Tmed7 (Transmembrane emp24 domain-containing protein 7), Mus musculus

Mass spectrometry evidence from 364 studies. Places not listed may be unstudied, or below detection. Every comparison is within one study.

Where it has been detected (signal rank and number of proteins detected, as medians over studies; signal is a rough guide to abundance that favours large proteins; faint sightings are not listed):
* MIN6 cells [#260 of 5600 (2 studies, 230 to 290)]
* intestinal epithelial cells [#540 of 7300 (1 study)]
* astrocytes [#560 of 6200 (1 study)]
* pancreatic islets [#560 of 5500 (5 studies, 240 to 910)]
* hematopoietic progenitor cells [#660 of 6600 (1 study)]
* podocytes [#610 of 5500 (2 studies, 490 to 740)]
* back skin dermis [#360 of 1900 (1 study)]
* superior mesenteric artery [#440 of 2400 (1 study)]
* cultured microglia [#760 of 7000 (1 study)]
* proximal colon [#720 of 5900 (1 study)]
* pancreas [#840 of 7900 (1 study)]
* cortical cultures (Mus musculus with Human alphaherpesvirus 1) [#620 of 4100 (1 study)]
* distal colon [#760 of 6000 (1 study)]
* ileum [#780 of 6100 (1 study)]
* ear dermis [#450 of 2000 (1 study)]
* primary neurons [#990 of 9200 (1 study)]
* gonadal white adipose tissue [#340 of 1000 (1 study)]
* cortical cultures [#710 of 4200 (1 study)]
* peritoneal macrophages [#910 of 6800 (1 study)]
* microglia [#880 of 5800 (4 studies, 490 to 1400)]
* primary myoblasts [#830 of 5000 (2 studies, 770 to 890)]
* morula [#690 of 3300 (1 study)]
* thymus [#1100 of 8000 (1 study)]
* reprogrammed hepatocytes [#770 of 3800 (1 study)]
* hepatoma cells [#1200 of 8600 (1 study)]
* thoracic aorta [#1100 of 7900 (1 study)]
* IMG microglial cells [#1100 of 7700 (2 studies, 890 to 1300)]
* cortical neurons [#1000 of 6000 (5 studies, 820 to 5000)]
* nucleus pulposus [#850 of 4300 (1 study)]
* Hepa 1-6 cells [#880 of 4500 (1 study)]
* sperm [#860 of 4200 (3 studies, 690 to 1700)]
* Purkinje cells [#680 of 2600 (1 study)]
* brain endothelial cells [#940 of 4900 (4 studies, 720 to 1300)]
* glomeruli [#1300 of 9700 (1 study)]
* bone marrow inflammatory monocytes [#1100 of 6700 (1 study)]
* hepatocytes [#1200 of 7100 (2 studies, 800 to 1500)]
* Hoxb8-derived neutrophils [#870 of 3900 (1 study)]
* splenic red pulp macrophages [#1100 of 6400 (1 study)]
* spinal cord stem cell cultures [#1000 of 4900 (1 study)]
* oocytes and preimplantation embryos [#730 of 2600 (1 study)]
* BV-2 cells [#1100 of 6000 (3 studies, 1000 to 2200)]
* small intestine epithelium [#1000 of 4900 (1 study)]
* fibroblasts [#1300 of 7900 (1 study)]
* marginal zone B cells [#1000 of 4900 (1 study)]
* 3T3-L1 adipocytes [#810 of 3000 (1 study)]
* splenic marginal zone B cells [#1000 of 4900 (1 study)]
* gonadal white adipocytes [#1300 of 7600 (1 study)]
* spinal cord neural stem cells [#1100 of 5400 (1 study)]
* aorta [#1000 of 4600 (2 studies, 400 to 1700)]
* right atrium [#1200 of 5500 (1 study)]
* Hoxb8 progenitor cells [#1100 of 4800 (1 study)]
* stomach [#1400 of 7700 (3 studies, 1300 to 1900)]
* oocytes [#720 of 2000 (3 studies, 520 to 1300)]
* pancreatic cancer cells [#1400 of 7100 (1 study)]
* iKras PDAC cells [#1200 of 5100 (1 study)]
* neural progenitor cells [#1300 of 6300 (1 study)]
* lineage-negative bone marrow cells [#1000 of 4000 (1 study)]
* calvaria [#1100 of 4600 (1 study)]
* left atrium [#1200 of 5500 (1 study)]
* preosteoclasts [#1200 of 5600 (1 study)]
* AML12 cells [#1100 of 3900 (2 studies, 1000 to 1100)]
* cortico-hippocampal neurons [#1100 of 4000 (1 study)]
* kidney [#1300 of 5000 (12 studies, middle half 990 to 1400)]
* bone marrow-derived macrophages (Mus musculus with Mycobacterium avium) [#840 of 2100 (1 study)]
* pulmonary artery smooth muscle cells [#850 of 2200 (1 study)]
* cancer-associated fibroblasts [#1300 of 5500 (1 study)]
* embryonic fibroblasts [#1500 of 6400 (13 studies, middle half 1000 to 2400)]
* liver sinusoidal endothelial cells [#1500 of 6500 (1 study)]
* mini-oocytes [#1400 of 6000 (1 study)]
* skeletal muscle fibers [#790 of 1800 (1 study)]
* glomerular endothelial cells [#1200 of 4000 (1 study)]
* CD4+ T cells [#1600 of 7100 (7 studies, 930 to 3500)]
* lung [#1500 of 6000 (10 studies, middle half 1100 to 1800)]
* colon [#1100 of 3300 (6 studies, 760 to 2400)]
* lung fibroblasts [#1600 of 7100 (1 study)]
* pancreatic epithelial cells [#1400 of 5400 (1 study)]
* bone marrow neutrophils [#1200 of 3800 (2 studies, 670 to 1700)]
* somites [#1700 of 7500 (1 study)]
* EpH4 cells [#820 of 1800 (1 study)]
* kidney medullary cells [#1300 of 4200 (1 study)]
* tail tendon [#930 of 2300 (1 study)]
* bone marrow [#1500 of 6200 (3 studies, 1400 to 3200)]
* alveolar type 2 cells [#1200 of 3700 (1 study)]
* peritoneal exudate cells [#1400 of 4700 (1 study)]
* posterior presomitic mesoderm [#1700 of 7400 (1 study)]
* type II pneumocytes [#800 of 1600 (1 study)]
* mixed forebrain culture [#1100 of 3300 (1 study)]
* mesangial cells [#1200 of 3500 (1 study)]
* anterior presomitic mesoderm [#1700 of 7500 (1 study)]
* retina [#1200 of 3800 (6 studies, 1100 to 1800)]
* blood basophils [#1200 of 3700 (1 study)]
* tibialis anterior muscle [#1100 of 3000 (1 study)]
* forearm bone [#1600 of 6400 (1 study)]
* femur [#1600 of 6200 (1 study)]
* head [#1600 of 5800 (1 study)]
* cortical astrocytes [#1700 of 6500 (1 study)]
* NCU10K cells [#1200 of 3600 (1 study)]
* reticulocytes [#1100 of 2700 (1 study)]
* C2C12 cells [#1700 of 6100 (2 studies, 1400 to 1900)]
* cecal submucosal edema [#980 of 2100 (1 study)]
* intestine [#1700 of 6000 (4 studies, 680 to 2200)]
* liver [#1500 of 4800 (43 studies, middle half 1300 to 2100)]
* hippocampal neurons [#1900 of 7300 (2 studies, 1100 to 2700)]
* pelvis [#1800 of 6100 (1 study)]
* adipose tissue [#1800 of 6500 (1 study)]
* kidney glomerulus [#2100 of 8800 (1 study)]
* spleen T cells [#1300 of 3300 (1 study)]
* retinal progenitor cells [#1600 of 4700 (1 study)]
* AML cells [#1700 of 5600 (1 study)]
* testis [#1900 of 6600 (4 studies, 800 to 3500)]
* liver endothelial cells [#1500 of 4100 (1 study)]
* Th2 cells [#2000 of 7200 (2 studies, 1700 to 2300)]
* full-grown oocytes [#1500 of 4200 (1 study)]
* cerebral microvessels [#1100 of 2300 (1 study)]
* embryo [#1800 of 5700 (1 study)]
* naive CD4+ T cells [#1300 of 3100 (1 study)]
* bEnd.3 cells [#1800 of 5600 (1 study)]
* cultured hippocampal neurons [#1600 of 4400 (1 study)]
* T cells [#1700 of 5100 (2 studies, 1300 to 2200)]
* soleus muscle [#1700 of 5100 (2 studies, 1700 to 1800)]
* CD8+ T cells [#2000 of 6600 (8 studies, middle half 1700 to 2300)]
* synovial fluid cells [#1400 of 3100 (1 study)]
* B cells [#1900 of 6000 (3 studies, 1200 to 4700)]
* heart [#1700 of 4800 (12 studies, middle half 1400 to 2600)]
* lacrimal gland [#970 of 1500 (1 study)]
* cerebral cortex [#2000 of 6300 (7 studies, 1500 to 4200)]
* large intestine [#2200 of 7300 (1 study)]
* NIH-3T3 cells [#1900 of 5400 (2 studies, 1700 to 2100)]
* kidney tubules [#2000 of 6100 (2 studies, 1800 to 2200)]
* cerebellum [#2100 of 6500 (2 studies, 2000 to 2100)]
* activated B cells [#2300 of 7800 (2 studies, 1300 to 3200)]
* peritoneal mast cells [#1800 of 4700 (1 study)]
* cortex [#1700 of 4200 (3 studies, 1700 to 1800)]
* cytotoxic T cells [#2100 of 6300 (4 studies, 1600 to 2400)]
* skin fibroblasts [#1900 of 5400 (1 study)]
* gonadal adipose tissue [#2100 of 6400 (1 study)]
* neural stem cells [#1000 of 1500 (1 study)]
* N9 microglia [#2100 of 6300 (1 study)]
* gastruloids [#1900 of 5000 (1 study)]
* bone marrow-derived macrophages [#1600 of 3600 (7 studies, 450 to 2400)]
* Hoxb8-derived macrophages [#1800 of 4300 (1 study)]
* blood progenitor cells [#2500 of 8300 (1 study)]
* subcutaneous white adipose tissue [#2200 of 6100 (1 study)]
* forebrain [#2400 of 7600 (1 study)]
* cerebrospinal fluid [#1400 of 2500 (2 studies, 1100 to 1700)]
* hypothalamus [#2200 of 6200 (4 studies, 1500 to 2700)]
* lymph node T cells [#2400 of 7000 (1 study)]
* skin [#1500 of 2700 (3 studies, 1200 to 1700)]
* embryonic cerebral cortex [#2200 of 6200 (2 studies, 1600 to 2900)]
* hippocampus [#2100 of 5300 (18 studies, middle half 1700 to 2500)]
* spleen B cells [#2200 of 5900 (2 studies, 1800 to 2600)]
* blood myeloid cells [#2200 of 6000 (1 study)]
* LM3 cells [#2200 of 5800 (1 study)]
* skeletal muscle [#2000 of 4600 (3 studies, 1900 to 2200)]
* brain [#2300 of 6000 (21 studies, middle half 1600 to 2700)]
* thalamus [#2800 of 8800 (1 study)]
* naive CD8+ T cells [#2100 of 4700 (2 studies, 1300 to 2900)]
* mIMCD-3 cells [#2100 of 4700 (1 study)]
* TtT/GF cells [#1400 of 2000 (1 study)]
* bone marrow monocytes [#2000 of 4100 (1 study)]
* osteoclasts [#1800 of 3400 (1 study)]
* right ventricle [#2200 of 5000 (2 studies, 1900 to 2500)]
* Ba/F3 cells [#2200 of 4900 (3 studies, 1100 to 3100)]
* lung neutrophils [#2000 of 4000 (2 studies)]
* quadriceps muscle [#2200 of 4700 (2 studies, 2000 to 2400)]
* tendon [#1500 of 2300 (1 study)]
* RAW264.7 cells (Mus musculus with Streptococcus suis) [#1700 of 2800 (1 study)]
* MH22a cells [#2600 of 6300 (1 study)]
* B16 cells [#2500 of 5600 (1 study)]
* spleen [#3000 of 7500 (5 studies, 1900 to 3700)]
* muscle [#2000 of 3500 (1 study)]
* left ventricle [#2400 of 4800 (1 study)]
* prefrontal cortex [#2600 of 5600 (4 studies, 2300 to 2800)]
* gastrocnemius muscle [#2400 of 4700 (2 studies, 2200 to 2700)]
* circle of Willis [#2300 of 4000 (1 study)]
* back skin [#2200 of 3600 (1 study)]
* NSC-34 cells [#3000 of 6300 (1 study)]
* forepaw [#2200 of 3500 (1 study)]
* striatum [#3100 of 6500 (2 studies, 2700 to 3400)]
* embryonic stem cells [#2700 of 5000 (11 studies, middle half 2400 to 2900)]
* LLC cells [#2900 of 5500 (1 study)]
* midbrain [#2900 of 5100 (1 study)]
* preCFU-E bone marrow progenitors [#2800 of 4400 (1 study)]
* mast cells [#3500 of 6600 (1 study)]
* ML-1 cells [#3600 of 7000 (1 study)]
* spermatogonia [#3000 of 4600 (1 study)]
* dentate gyrus [#3000 of 4700 (1 study)]
* neocortex [#3300 of 5100 (1 study)]
* nucleus accumbens [#3500 of 5400 (1 study)]
* pluripotent stem cells [#4500 of 7000 (1 study)]

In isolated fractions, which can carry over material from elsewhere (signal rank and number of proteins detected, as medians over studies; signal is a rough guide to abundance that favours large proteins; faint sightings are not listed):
* COPI vesicles [#74 of 560 (1 study)]
* brain microvessels, microvascular fragments [#460 of 9100 (1 study)]
* adipocytes, extracellular vesicles [#220 of 1800 (1 study)]
* M1 myeloid leukemia cells, cell surface [#190 of 800 (1 study)]
* neocortex, polysomes [#400 of 2000 (1 study)]
* embryonic fibroblasts, membranes [#580 of 3700 (1 study)]
* neocortex, 80S ribosomes [#480 of 2200 (1 study)]
* tail tendon, soluble fraction [#520 of 2600 (1 study)]
* cortical neuron soma, soma [#800 of 5800 (1 study)]
* small intestinal epithelial cells, membranes [#930 of 6400 (1 study)]
* kidney, nuclear extract [#990 of 7200 (1 study)]
* frontal cortex, synaptosomes [#660 of 3000 (1 study)]
* brain, nucleus [#660 of 3100 (1 study)]
* kidney, extracted fraction [#600 of 2300 (1 study)]
* J774 macrophages, light membranes [#700 of 3100 (1 study)]
* lung, nuclear extract [#1100 of 7400 (1 study)]
* hippocampus, synaptosomes [#1200 of 8100 (1 study)]
* heart, membranes [#710 of 2700 (1 study)]
* hepatic stellate cells, membranes [#860 of 3900 (1 study)]
* cerebral cortex, synaptosomes [#1300 of 8100 (1 study)]
* brown adipocytes, mitochondria [#910 of 3200 (1 study)]
* liver, nuclear extract [#1300 of 6500 (1 study)]
* C2C12 cells, nucleus [#1300 of 5800 (1 study)]
* primary myoblasts, cytoplasm [#1100 of 3800 (1 study)]
* C2C12 cells, cytoplasm [#1500 of 6900 (1 study)]
* cerebral cortex, cytosol [#1700 of 8200 (1 study)]
* gonadal white adipocytes, culture medium [#1800 of 6900 (1 study)]
* mesothelial cells, membranes [#1800 of 6000 (1 study)]
* hippocampus, cytosol [#2200 of 7800 (1 study)]

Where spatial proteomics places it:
* endoplasmic reticulum-golgi intermediate compartment and cis-golgi [cortical neurons]

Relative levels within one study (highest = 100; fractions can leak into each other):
* right atrium 100, left atrium 74, right ventricle 40, left ventricle 3
* podocytes 100, glomerular endothelial cells 54, mesangial cells 50
* kidney 100, liver 88, brain 57
* kidney 100, liver 87, brain 48
* stomach 100, large intestine 86, gonadal adipose tissue 82, subcutaneous white adipose tissue 81, down to lung 16

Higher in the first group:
* obese vs lean mice, SEC-isolated AdEVs [adipocyte-derived extracellular vesicles from epididymal white adipose tissue of male C57BL/6J mice, isolated by size-exclusion chromatography]: 1.6x (n=4)
* angiotensin II infusion vs saline [aorta segments of adult male Apoe-/- mice]: 1.7x (n=48)
* CD3/CD28 activation for 24 h vs non-stimulated, empty vector [primary CD4+ T cells from mice transduced with an empty vector]: 1.7x (n=4)
* CD3/CD28 activation for 48 h vs non-stimulated, empty vector [primary CD4+ T cells from mice transduced with an empty vector]: 2.1x (n=4)
* ZNG1 mutant vs wild type, both with Beng50 [cultured mouse cells with mutant ZNG1 vs cultured mouse cells with wild-type ZNG1]: 1.9x (n=4)
* CYLD-deficient vs wild-type, day 3 of reprogramming [mouse embryonic fibroblasts and early iPSC colonies during reprogramming with Yamanaka factors]: 2x (n=3)
* CYLD-deficient vs wild-type, day 4 of reprogramming [mouse embryonic fibroblasts and early iPSC colonies during reprogramming with Yamanaka factors]: 1.5x (n=3)
* 96 h vs 0 h [mouse embryonic stem cell-derived gastruloids]: 1.5x (n=3)
* heterozygous Chchd10 mutant knock-in vs wild type [heart tissue of mice]: 1.6x (n=4)
* day 4 neutrophils vs day 0 progenitors, control cells [neutrophils differentiated from mouse Hoxb8 cells for 4 days vs mouse Hoxb8 cell-derived progenitors, before differentiation]: 1.5x (n=3)
* Slc33a1 knockout with empty vector vs Slc33a1 cDNA add-back [Slc33a1 knockout KPK mouse lung cancer cells]: 1.4x (n=3)
* hepatocyte Tsc1 knockout with RagA GTP vs wild type [livers of adult female mice after 24 h fasting]: 1.5x (n=4)
* HCC recurrence vs no recurrence [distant normal liver tissue of mice with hepatocellular carcinoma]: 1.8x (n=7)
* day 21 vs day 7 of osteogenic differentiation [matrix vesicles isolated from extracellular matrix of MC3T3-E1 mouse osteoblast cultures]: 4.8x (n=3)
* cycloheximide vs control [mouse NIH/3T3 fibroblasts]: 1.7x (n=4)
* beta-cell Atg7 knockout vs littermate control [islets of Langerhans from young adult mice]: 1.5x (n=3)
* Ube2h conditional knockout (Vav1-Cre) vs wild type [sorted blood reticulocytes of mice]: 1.4x (n=3)
* Maea conditional knockout (Vav1-Cre) vs wild type [sorted blood reticulocytes of mice]: 1.4x (n=2)
* embryonic day 14.5 vs embryonic day 12.5 [laser-capture microdissected tail tendon bundles of C57BL/6 mouse embryos]: 3.1x (n=3)

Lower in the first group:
* MYCi361 vs untreated, both activated [primary B cells from mouse lymph nodes]: 4.2x (n=3)
* activated vs naive [primary B cells from mouse lymph nodes]: 1.7x (n=3)
* anti-IgM + IL-4 (40 h) vs naive [B cells purified from lymph nodes of adult C57BL/6 mice]: 1.6x (n=3)
* FOXO inhibitor vs none, both with L-carnitine under mTOR inhibitor for 5 days [single pre-implantation mouse embryos]: 1.8x (n=5)
* CD3/CD28 stimulation for 48 h vs not stimulated, Foxk1 knockout [CD8+ T cells from wild-type mice]: 1.8x (n=4)
* day 3 vs day 0 of reprogramming, wild-type [mouse embryonic fibroblasts and early iPSC colonies during reprogramming with Yamanaka factors]: 1.7x (n=3)
* lean-mouse adipocyte EVs (SEC) vs vehicle [SILAC heavy-labelled mouse MIN6 insulinoma cells]: 1.5x (n=4)
* lean-mouse adipocyte EVs (ultracentrifugation) vs vehicle [SILAC heavy-labelled mouse MIN6 insulinoma cells]: 1.7x (n=4)
* obese-mouse adipocyte EVs (ultracentrifugation) vs vehicle [SILAC heavy-labelled mouse MIN6 insulinoma cells]: 1.9x (n=4)

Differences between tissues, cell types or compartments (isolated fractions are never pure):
* brain capillary fraction vs whole brain lysate [Mus musculus]: 2.6x higher (n=4)
* isolated brain endothelial cells vs full brain tissue [Mus musculus]: 2.5x higher (n=4)
* RFP-positive vs reporter-negative cells [FACS-sorted cells from mouse embryonic stem cell-derived gastruloids]: 1.7x higher (n=3)
* kidney vs brain [Mus musculus]: 1.7x higher (n=2)
* kidney vs brain [Mus musculus]: 2x higher (n=2)
* kidney vs liver, ZT4 [Mus musculus nuclear extract]: 1.6x higher (n=3)
* kidney vs liver, ZT10 [Mus musculus nuclear extract]: 2x higher (n=3)
* left atrium vs left ventricle [heart tissue of mice]: 27x higher (n=3)
* liver vs brain [Mus musculus]: 1.5x higher (n=2)
* liver vs brain [Mus musculus]: 1.8x higher (n=2)
* lung vs liver [Mus musculus membranes]: 2.2x higher (n=3)
* lung vs liver, ZT7 [Mus musculus nuclear extract]: 1.7x higher (n=3)
* podocytes vs endothelial cells [Mus musculus]: 1.9x higher (n=5)
* right atrium vs right ventricle [heart tissue of mice]: 2.5x higher (n=3)